## Aedes aegypti 5568430 – Succinate--CoA ligase

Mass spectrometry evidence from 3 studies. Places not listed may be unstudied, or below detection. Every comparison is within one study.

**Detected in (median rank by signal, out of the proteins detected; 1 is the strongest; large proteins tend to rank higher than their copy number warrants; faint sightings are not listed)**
  embryo (Aedes aegypti with Wolbachia pipientis)  no. 230 of 1000 (1 study)
  testis (Aedes aegypti with Wolbachia pipientis)  no. 360 of 2400 (1 study)
  larva  no. 280 of 860 (1 study)
  Aag-2 cells (Aedes aegypti with Chikungunya virus)  no. 620 of 1300 (1 study)
  Aag-2 cells  no. 680 of 1400 (1 study)